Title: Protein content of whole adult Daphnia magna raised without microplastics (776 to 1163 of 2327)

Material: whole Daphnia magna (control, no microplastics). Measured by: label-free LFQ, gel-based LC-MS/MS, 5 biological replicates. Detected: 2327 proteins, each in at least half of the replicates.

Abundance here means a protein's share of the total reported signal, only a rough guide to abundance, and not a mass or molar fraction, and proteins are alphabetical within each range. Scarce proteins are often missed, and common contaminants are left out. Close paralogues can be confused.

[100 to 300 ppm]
gene or accession	protein id	protein name
A0A0N8DXE3	A0A0N8DXE3	Low-density lipoprotein receptor-related protein
A0A0P4ZI89	A0A0P4ZI89	Microsomal triglyceride transfer protein large subunit
A0A0P5CE32	A0A0P5CE32	Beta-ureidopropionase
A0A0P5HEA1	A0A0P5HEA1	Short-chain dehydrogenase
A0A0P5MMV5	A0A0P5MMV5	Endothelin-converting enzyme 2 protein
A0A0P5U3S9	A0A0P5U3S9	Ubiquitin-associated protein
A0A0P6FDM4	A0A0P6FDM4	Nucleolysin TIA-1
A0A0P6GFM9	A0A0P6GFM9	Uncharacterized protein
A0A0P6HUH1	A0A0P6HUH1	L-threonine 3-dehydrogenase, mitochondrial
A0A164KFC1	A0A164KFC1	Calcium-transporting ATPase
APZ42_001527	A0A164IX74	Putative Beta subunit of Na+/K+ ATPase
APZ42_010976	A0A162TCU9	NADH dehydrogenase [ubiquinone] 1 alpha subcomplex subunit 8
APZ42_011609	A0A162SUV1	Coatomer subunit delta
APZ42_011644	A0A162SVR7	Cytochrome b-c1 complex subunit Rieske, mitochondrial
APZ42_011710	A0A0P5RSK7	Fructose-1,6-bisphosphatase 1
APZ42_014157	A0A162Q0L2	Cytochrome c oxidase subunit 6C
APZ42_015459	A0A162PI84	Spermidine synthase
APZ42_015785	A0A0P5BBB9	Alphabet
APZ42_015848	A0A0P5CEQ3	Cral/trio domain-containing protein
APZ42_017874	A0A0P5ZI94	Pterin-4-alpha-carbinolamine dehydratase
APZ42_019484	A0A162CNH2	Retinol dehydrogenase 8
APZ42_022450	A0A0P5ZT36	Electron transfer flavoprotein subunit beta
APZ42_022636	A0A164VNS4	Cuticle protein
APZ42_023577	A0A162DH49	Dihydropteridine reductase
APZ42_023913	A0A0N8AG19	5_nucleotid_C domain-containing protein
APZ42_024489	A0A164TWZ9	Eukaryotic translation initiation factor 3 subunit D
APZ42_024904	A0A164TPG6	Importin-4
APZ42_026382	A0A164S7J7	Kynurenine--oxoglutarate transaminase 3
APZ42_027290	A0A164RGX2	S-formylglutathione hydrolase
APZ42_028089	A0A0P6JQ05	Glutamate--cysteine ligase regulatory subunit
APZ42_028475	A0A164QGZ0	Cuticular protein
APZ42_029134	A0A0P6E9D4	Heterogeneous nuclear ribonucleoprotein D
APZ42_029594	A0A164PQS1	Putative U5 small nuclear ribonucleoprotein 200 kDa helicase
APZ42_030562	A0A0P5H4J1	Proteasome activator complex subunit
APZ42_030673	A0A164NHT0	Notch 2
APZ42_030846	A0A162DCT5	MINDY_DUB domain-containing protein
APZ42_031202	A0A164N1J4	CS domain-containing protein
APZ42_032513	A0A164LLZ0	Putative Cysteine--tRNA ligase, mitochondrial
APZ42_033050	A0A0P5XR58	Carboxylic ester hydrolase
APZ42_034434	A0A164K7I1	Putative Cuticular protein analogous to peritrophins 1-G
EIF6	A0A0P4YF69	Eukaryotic translation initiation factor 6
EOG090X0APE	A0A4Y7MJW4	EOG090X0APE
EOG090X0AU0	A0A0P5KBE4	Eukaryotic translation initiation factor 3 subunit M
EOG090X0I8J	A0A162QZU0	EOG090X0I8J

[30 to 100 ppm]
gene or accession	accession	name
A0A0N7ZT07	A0A0N7ZT07	Galectin
A0A0N8AU80	A0A0N8AU80	Microtubule-actin cross-linking factor
A0A0N8AUX5	A0A0N8AUX5	Kelch repeat domain-containing protein
A0A0N8B070	A0A0N8B070	Methylcrotonoyl-CoA carboxylase beta chain, mitochondrial
A0A0N8B439	A0A0N8B439	Porphobilinogen deaminase
A0A0N8BCV5	A0A0N8BCV5	Obstructor-A
A0A0N8BGH5	A0A0N8BGH5	Acylamino-acid-releasing enzyme
A0A0N8BKH9	A0A0N8BKH9	Adenosine kinase
A0A0N8BWE6	A0A0N8BWE6	Putative Sulfide:quinone oxidoreductase, mitochondrial
A0A0N8D2I6	A0A0N8D2I6	Fasciclin-3
A0A0N8D4J9	A0A0N8D4J9	Vacuolar ATP synthase subunit S1 protein
A0A0N8E7F5	A0A0N8E7F5	Serine-threonine kinase receptor-associated protein
A0A0N8E8U8	A0A0N8E8U8	H/ACA ribonucleoprotein complex subunit
A0A0N8EAV5	A0A0N8EAV5	Erlin-1 endoplasmic reticulum lipid raft-associated protein 1 stomatin-prohibitin-flotillin-hflc/k domain-containing protein 1 spfh domain-containing protein 1 protein ke04
A0A0P4WUQ4	A0A0P4WUQ4	Clip-domain serine protease
A0A0P4XKW2	A0A0P4XKW2	Aldehyde dehydrogenase
A0A0P4YCI4	A0A0P4YCI4	La-related protein
A0A0P4YEC3	A0A0P4YEC3	Globin
A0A0P4Z272	A0A0P4Z272	Lambda-crystallin
A0A0P4ZN64	A0A0P4ZN64	Apoptosis inhibitor
A0A0P4ZVH3	A0A0P4ZVH3	Cuticular protein 27
A0A0P5A382	A0A0P5A382	Succinate--CoA ligase
A0A0P5AR21	A0A0P5AR21	Solute carrier family 15 member
A0A0P5CZE6	A0A0P5CZE6	60S ribosomal protein L3
A0A0P5E676	A0A0P5E676	6-phosphogluconolactonase
A0A0P5EC21	A0A0P5EC21	Eukaryotic translation initiation factor 5B
A0A0P5FC59	A0A0P5FC59	Mitochondrial import receptor subunit TOM40
A0A0P5FKG2	A0A0P5FKG2	Carboxylic ester hydrolase
A0A0P5GEN9	A0A0P5GEN9	Cold inducible RNA binding protein
A0A0P5GGQ0	A0A0P5GGQ0	Membrane glycoprotein lig-1
A0A0P5H5I1	A0A0P5H5I1	Ras-interacting protein RIP3
A0A0P5H8K7	A0A0P5H8K7	Proteasome subunit beta
A0A0P5HCX9	A0A0P5HCX9	Calcium-activated chloride channel regulator 4, 30 kDa form
A0A0P5HHX8	A0A0P5HHX8	Uncharacterized protein
A0A0P5I1V9	A0A0P5I1V9	Chorion peroxidase
A0A0P5I766	A0A0P5I766	Uncharacterized protein
A0A0P5J277	A0A0P5J277	Uncharacterized protein
A0A0P5JIA6	A0A0P5JIA6	Transport protein Sec61 subunit alpha 1
A0A0P5KCH3	A0A0P5KCH3	Centromere protein e
A0A0P5KHE9	A0A0P5KHE9	Alpha,alpha-trehalose-phosphate synthase
A0A0P5KLG9	A0A0P5KLG9	Dolichyl-diphosphooligosaccharide--protein glycosyltransferase subunit STT3B
A0A0P5KMA1	A0A0P5KMA1	Serine proteinase
A0A0P5KWF5	A0A0P5KWF5	40S ribosomal protein S23
A0A0P5L9R4	A0A0P5L9R4	Histidine--tRNA ligase, cytoplasmic
A0A0P5LD78	A0A0P5LD78	Calcium-activated chloride channel regulator 4, 30 kDa form
A0A0P5LSH1	A0A0P5LSH1	Zona pellucida domain-containing protein
A0A0P5LUR3	A0A0P5LUR3	cAMP-dependent protein kinase type I-beta regulatory subunit
A0A0P5LUU6	A0A0P5LUU6	Carbonyl reductase
A0A0P5MCN7	A0A0P5MCN7	Calmodulin
A0A0P5MHN3	A0A0P5MHN3	Nuclear pore complex protein Nup133
A0A0P5MYH7	A0A0P5MYH7	Dehydrogenase/reductase sdr family member
A0A0P5NQU0	A0A0P5NQU0	Zinc carboxypeptidase
A0A0P5NVN1	A0A0P5NVN1	26S protease regulatory subunit
A0A0P5PRC3	A0A0P5PRC3	2-hydroxyacylsphingosine 1-beta-galactosyltransferase
A0A0P5RMK2	A0A0P5RMK2	Septin-1
A0A0P5RR80	A0A0P5RR80	Cral/trio domain-containing protein
A0A0P5S5F4	A0A0P5S5F4	Chitin deacetylase 1
A0A0P5S5R1	A0A0P5S5R1	Glutathione S-transferase 1-1
A0A0P5S9R8	A0A0P5S9R8	Protease m1 zinc metalloprotease
A0A0P5US71	A0A0P5US71	Fragile X mental retardation syndrome-related protein
A0A0P5VUK8	A0A0P5VUK8	60S ribosomal protein L37a
A0A0P5VVJ2	A0A0P5VVJ2	Putative Serine/arginine-rich splicing factor
A0A0P5W0S3	A0A0P5W0S3	Actin-related protein 2
A0A0P5W9S2	A0A0P5W9S2	Calcium/calmodulin-dependent protein kinase type II subunit beta
A0A0P5X8U3	A0A0P5X8U3	Phosphatidylethanolamine-binding protein
A0A0P5XH35	A0A0P5XH35	Fibulin-1
A0A0P5XJK7	A0A0P5XJK7	26S proteasome non-ATPase regulatory subunit
A0A0P5ZHP2	A0A0P5ZHP2	Neutral ceramidase
A0A0P5ZUW2	A0A0P5ZUW2	Low-specificity L-threonine aldolase
A0A0P6D710	A0A0P6D710	All-trans-retinol 13,14-reductase
A0A0P6DDV1	A0A0P6DDV1	cGMP-dependent protein kinase
A0A0P6E2M1	A0A0P6E2M1	Mitochondrial-processing peptidase subunit alpha
A0A0P6EEP9	A0A0P6EEP9	Wrapper
A0A0P6EFX2	A0A0P6EFX2	Proliferating cell nuclear antigen
A0A0P6ESB0	A0A0P6ESB0	Sorting nexin-2
A0A0P6FDZ5	A0A0P6FDZ5	Dehydrogenase/reductase SDR family member
A0A0P6FYV7	A0A0P6FYV7	Jmjc domain-containing histone demethylation protein
A0A0P6GB48	A0A0P6GB48	Zinc carboxypeptidase
A0A0P6GGV8	A0A0P6GGV8	Nucleolar transcription factor 1 upstream-binding factor 1 ubf-1 autoantigen nor-90
A0A0P6HLH5	A0A0P6HLH5	Histone-binding protein RBBP4
A0A0P6HW63	A0A0P6HW63	Histidine ammonia-lyase
A0A0P6I4T4	A0A0P6I4T4	AMP deaminase
A0A162RJK9	A0A162RJK9	Laminin alpha-2 chain
A0A164XC84	A0A164XC84	Alpha-mannosidase
APZ42_002158	A0A0P6IBR2	Aminoacyl tRNA synthase complex-interacting multifunctional protein
APZ42_005646	A0A164GC58	Cuticle protein
APZ42_010942	A0A0P5SIK7	Uncharacterized protein
APZ42_011032	A0A0P5YLF0	Dusky-like protein
APZ42_011146	A0A0N8DC65	Small nuclear ribonucleoprotein Sm D1
APZ42_011259	A0A162SIU9	39S ribosomal protein L12
APZ42_011298	A0A0N8E077	Ubiquitin carboxyl-terminal hydrolase
APZ42_011300	A0A0P6BYV3	Transmembrane 9 superfamily member
APZ42_011459	A0A0P6DDW7	Thioredoxin
APZ42_011511	A0A162SRZ7	Ras-related protein Rab-2
APZ42_011588	A0A162SU01	Protein RRNAD1
APZ42_011610	A0A162SUJ7	Lactoylglutathione lyase
APZ42_011767	A0A0P5SVJ8	Sulfotransferase 6B1
APZ42_012131	A0A0P5LAC7	Burgundy
APZ42_012228	A0A162S9F3	Chitin-binding type-2 domain-containing protein
APZ42_012273	A0A162RZY0	Hypoxanthine-guanine phosphoribosyltransferase
APZ42_012329	A0A0P5XA58	Uncharacterized protein
APZ42_012357	A0A162RWK7	UDP-N-acetylhexosamine pyrophosphorylase 1-like protein
APZ42_012358	A0A0P6G7N3	ATP-binding cassette sub-family F member
APZ42_012418	A0A162RU15	1-acyl-sn-glycerol-3-phosphate acyltransferase delta
APZ42_012462	A0A162RVM4	Lysozyme
APZ42_012464	A0A162RUG2	Heterogeneous nuclear ribonucleoprotein A3
APZ42_012465	A0A162RV77	Mitochondrial import receptor subunit TOM70
APZ42_012661	A0A162RKW4	Uncharacterized protein
APZ42_012929	A0A162RBY0	Vesicle-associated membrane protein 8
APZ42_013206	A0A162R4G6	ATP-dependent zinc metalloprotease YME1L1
APZ42_013208	A0A0P5W3Q2	Peroxiredoxin-6
APZ42_013272	A0A162R114	ATP-binding cassette sub-family F member 3
APZ42_013306	A0A162QWR0	Putative Exportin-2
APZ42_013386	A0A162QZJ4	Beta-hexosaminidase
APZ42_013553	A0A162QLT7	Eukaryotic peptide chain release factor subunit 1
APZ42_013587	A0A162QN56	Trypsin-7
APZ42_013588	A0A162QMC7	Coagulation factor XIII A chain
APZ42_013621	A0A162QNW1	NADH dehydrogenase 1 alpha subcomplex subunit 6
APZ42_014122	A0A162Q0D6	Microtubule-associated protein futsch
APZ42_014160	A0A162Q156	NADH dehydrogenase [ubiquinone] 1 beta subcomplex subunit 8, mitochondrial
APZ42_014163	A0A0P5E8V0	Sphingosine-1-phosphate lyase
APZ42_014228	A0A0P5Z6I0	Glycerol-3-phosphate dehydrogenase
APZ42_014482	A0A162PT85	Uncharacterized protein
APZ42_014654	A0A162PPM7	Peptidase S1 domain-containing protein
APZ42_014694	A0A162PNM4	6-phosphogluconate dehydrogenase, decarboxylating
APZ42_014756	A0A162PLG2	Regulatory particle triple-A ATPase 6-related protein
APZ42_014759	A0A162PLL6	5-oxoprolinase
APZ42_014911	A0A162P131	Glucose 1,6-bisphosphate synthase
APZ42_014946	A0A0P5W9L4	Non-specific serine/threonine protein kinase
APZ42_015044	A0A162P5D7	Peptidase C51 domain-containing protein
APZ42_015080	A0A0P5TB93	Carbonic anhydrase 1
APZ42_015115	A0A162P7P9	MOSC domain-containing protein
APZ42_015301	A0A162PCM4	Uncharacterized protein
APZ42_015422	A0A0P5KBS5	Serine hydroxymethyltransferase
APZ42_015456	A0A162PIJ7	Zinc carboxypeptidase A 1
APZ42_015650	A0A162NTN7	Nopp140 PB-like protein
APZ42_015884	A0A0P5X8K8	Bleomycin hydrolase
APZ42_016043	A0A162NJK0	ADP-ribosylation factor GTPase activating protein 3
APZ42_016143	A0A0P5DM24	Growth and transformation-dependent protein
APZ42_016406	A0A165AEE2	Sulfotransferase 6B1
APZ42_016482	A0A0P5DYW7	Golgi apparatus protein
APZ42_016747	A0A165A4N8	von Willebrand factor A domain-containing protein 5A
APZ42_016754	A0A0P5Z4F0	Cupin_5 domain-containing protein
APZ42_016948	A0A165AA26	Polyprenol reductase
APZ42_017013	A0A165AAR5	Arginine methyltransferase 3
APZ42_017082	A0A165A1F5	Translocon-associated protein subunit gamma
APZ42_017098	A0A0P5YMZ4	Putative Sulfite oxidase, mitochondrial
APZ42_017188	A0A164ZQM4	Sulfotransferase 1C2
APZ42_017195	A0A0P5T620	Dehydrogenase/reductase SDR family member 4
APZ42_017384	A0A164ZV32	Sodium/potassium-transporting ATPase subunit alpha
APZ42_017386	A0A164ZUC3	Desumoylating isopeptidase
APZ42_017446	A0A164ZW81	Hydroxylysine kinase
APZ42_017558	A0A164ZY01	Chitin binding peritrophin-A
APZ42_017596	A0A164ZYQ2	Isocitrate dehydrogenase
APZ42_017620	A0A162CKN3	Uncharacterized protein
APZ42_017648	A0A164ZZN0	Exportin-1
APZ42_017689	A0A165A0I1	Apolipoprotein D
APZ42_017863	A0A164ZDU9	60S ribosomal protein L38
APZ42_017868	A0A0P6F0I9	Steroid dehydrogenase
APZ42_017869	A0A0P6A2L9	Aminopeptidase NPEPL1
APZ42_018029	A0A164ZHG2	Uncharacterized protein
APZ42_018090	A0A164ZBN0	Multiplexin
APZ42_018143	A0A164ZBB1	Beta-lactamase 2-like protein
APZ42_018389	A0A164Z6Q7	Cytochrome b-c1 complex subunit 7
APZ42_018550	A0A164Z0H6	Tripeptidyl-peptidase 2
APZ42_018746	A0A164YST4	Actin-binding LIM protein 1
APZ42_018780	A0A0P4ZGE0	Glutamine synthetase
APZ42_018805	A0A164YU62	Peptidyl-prolyl cis-trans isomerase
APZ42_018949	A0A164YYE1	Integrin beta
APZ42_018987	A0A164YZC4	Polyadenylate-binding protein-interacting protein
APZ42_019003	A0A164YLP6	Sulfide quinone reductase
APZ42_019006	A0A164YLF3	Putative Nodal modulator 2
APZ42_019488	A0A162CEV5	Alpha-mannosidase
APZ42_019805	A0A164XQW5	Short-chain specific acyl-CoA dehydrogenase, mitochondrial
APZ42_019848	A0A162CMD6	Protein translation factor SUI1
APZ42_019851	A0A0P5X9J2	Aldehyde dehydrogenase family 16 member A1
APZ42_020109	A0A164Y0Q5	PKS_ER domain-containing protein
APZ42_020152	A0A0P5Z6A1	26S proteasome non-ATPase regulatory subunit 11
APZ42_020164	A0A164Y1Q7	V-type proton ATPase subunit D
APZ42_020216	A0A162CEI2	Clathrin light chain
APZ42_020218	A0A0P5D5G9	Arginine--tRNA ligase, cytoplasmic
APZ42_020220	A0A164Y3M2	V-type proton ATPase subunit F
APZ42_020237	A0A0P5EHU9	C1q adipose specific-like protein
APZ42_020417	A0A0P5YAS5	Drebrin-like protein
APZ42_020441	A0A0P5CVF5	Caprin-1
APZ42_020444	A0A0P5Z906	CUB domain-containing protein
APZ42_020565	A0A164X8T1	Transducin beta 2 protein
APZ42_020645	A0A162CC77	Uncharacterized protein
APZ42_020702	A0A164XCC5	Alpha-mannosidase
APZ42_020708	A0A164XBT0	Glyoxalase domain-containing protein 4
APZ42_020910	A0A164X3J0	Glutamine gamma-glutamyltransferase Z
APZ42_021037	A0A0P5NBW1	Malate dehydrogenase
APZ42_021363	A0A162CAI7	Uncharacterized protein
APZ42_021439	A0A0P5ZMG6	Solute carrier family
APZ42_021841	A0A0P5Z2T4	Ras-related protein Rab-7a
APZ42_021874	A0A0P5YMM2	Nuclear transport factor
APZ42_021978	A0A164W6N8	Tetraspanin
APZ42_022054	A0A164W0P9	Aminopeptidase
APZ42_022229	A0A164W5U9	Phospholipase A-2-activating protein
APZ42_022276	A0A164VED2	Carbonic anhydrase 14
APZ42_022279	A0A0P5ZHF8	2-oxoglutarate dehydrogenase, mitochondrial
APZ42_022325	A0A164VFJ5	Insulin-degrading enzyme
APZ42_022449	A0A0P4YHI5	3(2),5-bisphosphate nucleotidase
APZ42_022451	A0A164VIW5	Sodium/potassium-transporting ATPase subunit alpha
APZ42_022508	A0A164VKH0	Methyltransf_11 domain-containing protein
APZ42_022617	A0A0P5FRA7	Peroxisomal n1-acetyl-spermine/spermidine oxidase
APZ42_022618	A0A164VN48	Sorting nexin
APZ42_022677	A0A164VQM0	Putative Cuticular protein analogous to peritrophins 3-C
APZ42_022678	A0A0N8DBH9	Eukaryotic translation initiation factor 3 subunit G
APZ42_022730	A0A0P5T5Y5	NADH dehydrogenase [ubiquinone] iron-sulfur protein 8, mitochondrial
APZ42_022733	A0A0P5GCI5	Glutaryl-CoA dehydrogenase, mitochondrial
APZ42_022745	A0A0N8CN98	ABC transporter glutamine-binding protein GlnH
APZ42_022794	A0A0P5YKZ3	Peroxisomal N(1)-acetyl-spermine/spermidine oxidase
APZ42_022859	A0A164VVH4	UV excision repair RAD23 A-like protein
APZ42_022862	A0A164VWU1	Mitochondrial carrier 2
APZ42_023090	A0A0P5XSN0	Mago nashi
APZ42_023438	A0A0P6ERD8	Ubiquitin-conjugating enzyme E2 N
APZ42_023619	A0A0N8AP42	Ribose-5-phosphate isomerase
APZ42_023620	A0A164UUK4	Signal recognition particle subunit SRP72
APZ42_023820	A0A162DFS5	Leucine-rich repeat-containing protein
APZ42_023871	A0A164U8Z5	Pumilio domain-containing protein
APZ42_023902	A0A164UAD1	Developmentally-regulated GTP-binding protein 2
APZ42_024105	A0A164UH83	Low-density lipoprotein receptor-related protein 2
APZ42_024151	A0A0P5ZAW4	DnaJ subfamily C member
APZ42_024164	A0A0P4XSN9	Carbonyl reductase
APZ42_024195	A0A0P5VW17	Cytochrome P450 3A40
APZ42_024197	A0A164UJQ4	Ras-related protein Rab-5C
APZ42_024252	A0A0P6ERV9	Ethanolamine-phosphate cytidylyltransferase
APZ42_024676	A0A164TTY0	Endo-beta-1,4-mannanase
APZ42_024781	A0A164TRN1	Ras-related protein Rab-14
APZ42_025429	A0A164T299	Lysophosphatidic acid phosphatase type 6
APZ42_025682	A0A164SRW4	Protein NAT1
APZ42_026236	A0A0P5IN29	Ras-related C3 botulinum toxin substrate
APZ42_026440	A0A164S936	Peptidyl-prolyl cis-trans isomerase
APZ42_026488	A0A162EDG7	Cullin-associated NEDD8-dissociated protein 1
APZ42_026537	A0A0P5SW44	Cell wall protein DAN4
APZ42_026983	S4UCD8	Superoxide dismutase
APZ42_027032	A0A164RQJ8	Putative LIM and SH3 domain protein Lasp
APZ42_027416	A0A0N8D5M8	26S proteasome non-ATPase regulatory subunit
APZ42_027417	A0A0P5ZAB2	Estradiol 17-beta-dehydrogenase
APZ42_027762	A0A0P5ESK7	Ribonucleoside-diphosphate reductase
APZ42_027868	A0A162D863	Importin subunit alpha
APZ42_028035	A0A164QVK4	Lethal giant larvae protein
APZ42_028075	A0A0P5ZDU6	Long-chain fatty acid transport protein 1
APZ42_028078	A0A164QTR2	Putative Na/H exchange regulatory cofactor NHE-RF1
APZ42_028158	A0A164QJW9	chitinase
APZ42_028233	A0A162D786	E3 ubiquitin protein ligase URE-B1 variant
APZ42_028234	A0A0P5EQK7	Sarcosine dehydrogenase, mitochondrial
APZ42_028237	A0A164QLV4	FERM, RhoGEF and pleckstrin domain-containing protein 1
APZ42_028278	A0A0P5KTB4	Selenium-binding protein
APZ42_028346	A0A164QQP5	Isocitrate dehydrogenase
APZ42_028388	A0A0P5YQ53	26S proteasome non-ATPase regulatory subunit
APZ42_028672	A0A0P5JER8	Oxysterol-binding protein
APZ42_028737	A0A164QD41	Jitterbug
APZ42_028739	A0A0P5YK98	Cytochrome P450 305a1
APZ42_028741	A0A164QC14	Lissencephaly-1 homolog
APZ42_028864	A0A0N8BE16	NADH dehydrogenase [ubiquinone] 1 beta subcomplex subunit 4
APZ42_028881	A0A0P6ESS0	Dynactin subunit
APZ42_028984	A0A164PZL0	Beta,beta-carotene 15,15-dioxygenase
APZ42_029056	A0A162D5M0	Ubiquilin-2
APZ42_029150	A0A0P4Y0B7	Fermitin 2
APZ42_029333	A0A0N8CI17	Troponin C
APZ42_029383	A0A164PJ70	Cuticular protein 49Ag
APZ42_029563	A0A0P5CEM3	Endoplasmic reticulum resident protein
APZ42_029676	A0A0N8CHX4	Tryptophan 2,3-dioxygenase
APZ42_029716	A0A0P6CYN0	Annexin
APZ42_029765	A0A0P5UXQ8	Beta-centractin
APZ42_030519	A0A0P5JZ28	Dehydrogenase/reductase SDR family member
APZ42_030656	A0A164NQD8	C-type lectin domain-containing protein
APZ42_030671	A0A0P5Z4T2	Acyl-CoA synthetase long-chain
APZ42_030789	A0A164NC55	Ras-related protein Rap-1B
APZ42_030837	A0A164NEP0	Inosine-5-monophosphate dehydrogenase
APZ42_030839	A0A0P5JSB3	S-(hydroxymethyl)glutathione dehydrogenase
APZ42_030843	A0A162DCS6	Serine racemase
APZ42_031391	A0A0P6ESR7	S-phase kinase-associated protein
APZ42_031428	A0A164MW53	Programmed cell death protein 6
APZ42_031490	A0A0P4YEE9	DnaJ subfamily A member
APZ42_031694	A0A0N7ZK83	Ubiquitin carboxyl-terminal hydrolase
APZ42_031729	A0A164MM84	Putative Acidic leucine-rich nuclear phosphoprotein 32 family member A
APZ42_031762	A0A164MMU2	E3 SUMO-protein ligase RanBP2
APZ42_031872	A0A164MDA0	RuvB-like helicase
APZ42_031913	A0A164MED2	Carboxylic ester hydrolase
APZ42_032024	A0A0P4ZEC7	Bifunctional 3-phosphoadenosine 5-phosphosulfate synthase
APZ42_032060	A0A164MAE0	Developmentally-regulated GTP-binding protein 1
APZ42_032061	A0A0P5U8Z8	Carnitine O-palmitoyltransferase 1, liver
APZ42_032144	A0A0P4XT51	Pollen-specific leucine-rich repeat
APZ42_032145	A0A0P5Z8I3	Alkaline phosphatase
APZ42_032177	A0A0P5WG04	Alpha-galactosidase
APZ42_032292	A0A164M377	Ryanodine receptor
APZ42_032460	A0A0N8AI66	Golgi phosphoprotein 3
APZ42_032511	A0A162D8J4	Syndapin
APZ42_032543	A0A164LPA0	Cuticular protein
APZ42_032686	A0A164LT95	Hemolectin
APZ42_032739	A0A164LU31	Sorbitol dehydrogenase
APZ42_032822	A0A0P5XZQ8	Atlastin
APZ42_032823	A0A164LX96	DNA damage-binding protein
APZ42_032857	A0A162D995	DNA damage-binding protein 1
APZ42_033020	A0A0P5Y9W5	Alpha-soluble NSF attachment protein
APZ42_033081	A0A164LD59	Putative Beta subunit of Na+/K+ ATPase
APZ42_033262	A0A0P5T4M8	Signal peptidase complex subunit 3
APZ42_033264	A0A0P5KDY1	Ragulator complex protein LAMTOR1
APZ42_033283	A0A0P5IJN4	Alpha-aminoadipic semialdehyde synthase, mitochondrial
APZ42_033286	A0A164L8C2	Protein transport protein Sec24C
APZ42_033484	A0A0N8DTF6	Proteasome subunit beta
APZ42_033597	A0A164KX48	Phenylalanine--tRNA ligase alpha subunit
APZ42_033768	A0A0N8D9N1	Uncharacterized protein
APZ42_034018	A0A164KIL2	Dystroglycan 1
APZ42_034120	A0A164KHC3	Uncharacterized protein
APZ42_034121	A0A0P5KBL9	Lysosomal aspartic protease
APZ42_034292	A0A0P5GDN5	Tryptophan--tRNA ligase, cytoplasmic
APZ42_034435	A0A0P5GEF2	Adenylosuccinate synthetase
EOG090X00RJ	A0A4Y7MC62	116 kDa U5 small nuclear ribonucleoprotein component
EOG090X027R	A0A162T3C7	NADPH--cytochrome P450 reductase
EOG090X03QT	A0A4Y7MHM5	Phenylalanine--tRNA ligase beta subunit
EOG090X03RJ	A0A0P5T2D3	UDP-glucose 6-dehydrogenase
EOG090X04PU	A0A4Y7MM31	Serine/threonine-protein phosphatase 2A 55 kDa regulatory subunit B
EOG090X04UV	A0A4Y7MKH3	EOG090X04UV
EOG090X05QT	A0A164QPL0	Eukaryotic translation initiation factor 5
EOG090X05RK	A0A0P5E8Q3	Actin-related protein 2/3 complex subunit
EOG090X06SH	A0A4Y7MEP0	Eukaryotic translation initiation factor 3 subunit H
EOG090X07N7	A0A162DGD4	Protein SEC13 homolog
EOG090X07WF	A0A4Y7MQ32	EOG090X07WF
EOG090X081J	A0A4Y7MME8	EOG090X081J
EOG090X08IP	A0A4Y7MEQ5	Methylthioribose-1-phosphate isomerase
EOG090X08NC	A0A4Y7MRP9	26S proteasome non-ATPase regulatory subunit 4
EOG090X093U	A0A164ZEU5	EOG090X093U
EOG090X09EZ	A0A4Y7MEU1	EOG090X09EZ
EOG090X09NN	A0A164LUG1	GDP-L-fucose synthase
EOG090X0A33	A0A4Y7MN93	Ubiquitin carboxyl-terminal hydrolase
EOG090X0A5G	A0A0P5ZIH8	Cytochrome b5 domain-containing protein
EOG090X0A8E	A0A0P4X703	Coatomer subunit epsilon
EOG090X0AH4	A0A162RKR0	Nuclear migration protein NudC
EOG090X0C5B	A0A0P5N203	Zinc finger CCCH domain-containing protein 15
EOG090X0C7N	A0A4Y7MKF1	Signal recognition particle receptor subunit beta
EOG090X0CJA	A0A4Y7MJ28	EOG090X0CJA
EOG090X0DWF	A0A0P5RRX4	Signal peptidase complex catalytic subunit SEC11
EOG090X0E0P	A0A0P5CF03	EOG090X0E0P
EOG090X0FIE	A0A4Y7MRY4	NADH dehydrogenase [ubiquinone] 1 beta subcomplex subunit 5, mitochondrial
EOG090X0HBC	A0A4Y7MTC9	EOG090X0HBC
EOG090X0JRW	A0A0N8C1G9	H/ACA snoRNP protein NHP2
EOG090X0OQM	A0A4Y7MTI5	Eukaryotic translation initiation factor 3 subunit J
OUZ56_008419	A0A0P6A9Q3	Alanine--glyoxylate aminotransferase 2, mitochondrial
OUZ56_027333	A0A0P5MMC6	28S ribosomal protein S30, mitochondrial
Q5XU11	Q5XU11	Hemoglobin 4